# Proteins co-purifying with GFP-tagged SNRPD2 from human Hs578T breast cancer cells

Hs578T is a triple-negative breast cancer cell line. Here it carries a bacterial artificial chromosome that expresses GFP-tagged SNRPD2 from its own regulatory sequences. SNRPD2 (SmD2) is one of the seven Sm proteins that form a ring on the snRNAs of the spliceosome. The tagged protein was captured from cell lysates on anti-GFP beads, and the pull-downs are compared with pull-downs from cells expressing GFP alone.

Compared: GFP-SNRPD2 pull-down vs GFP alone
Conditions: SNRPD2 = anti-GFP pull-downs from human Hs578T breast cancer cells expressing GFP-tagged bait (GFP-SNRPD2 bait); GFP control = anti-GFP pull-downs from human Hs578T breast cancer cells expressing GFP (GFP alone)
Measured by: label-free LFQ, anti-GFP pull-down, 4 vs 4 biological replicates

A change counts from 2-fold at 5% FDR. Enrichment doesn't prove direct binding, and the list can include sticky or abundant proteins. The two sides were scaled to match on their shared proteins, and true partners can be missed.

Of 936 proteins tested, 19 were enriched.

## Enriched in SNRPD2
gene	name	fold
SNRPF	Small nuclear ribonucleoprotein F	170x
SNRPG/SNRPGP15	Small nuclear ribonucleoprotein G	160x
SNRPD2	Small nuclear ribonucleoprotein Sm D2	69x
SNRPD3	Small nuclear ribonucleoprotein Sm D3	58x
WDR77	Methylosome protein WDR77	53x
PRMT5	Protein arginine N-methyltransferase 5	52x
SNRPD1	Small nuclear ribonucleoprotein Sm D1	39x
SNRPC	U1 small nuclear ribonucleoprotein C	36x
SNRPE	Small nuclear ribonucleoprotein E	32x
SNRPB/SNRPN	Small nuclear ribonucleoprotein-associated proteins B and B'	31x
CDC40	Pre-mRNA-processing factor 17	10x
CRNKL1	Crooked neck-like protein 1	6.5x
ISY1	Pre-mRNA-splicing factor ISY1 homolog	6.4x
STRAP	Serine-threonine kinase receptor-associated protein	4x

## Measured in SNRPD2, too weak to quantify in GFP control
gene name	protein	replicates detected
CLNS1A	Methylosome subunit pICln	4/4
CD2BP2	CD2 antigen cytoplasmic tail-binding protein 2	4/4
DDX20	Probable ATP-dependent RNA helicase DDX20	4/4
GEMIN6	Gem-associated protein 6	4/4
TSSC4	U5 small nuclear ribonucleoprotein TSSC4	4/4

Alongside the bait, the other Sm ring proteins (SmB/B', D1, D3, E, F and G) are strongly enriched. So are the methylosome (PRMT5, WDR77, pICln), which methylates Sm proteins on arginine, and SMN-complex components (DDX20, GEMIN6), which load the Sm ring onto snRNA. The spliceosome factors CDC40, CRNKL1 and ISY1 and the U1-specific protein SNRPC also co-purify, consistent with capture of assembled snRNPs as well as assembly intermediates.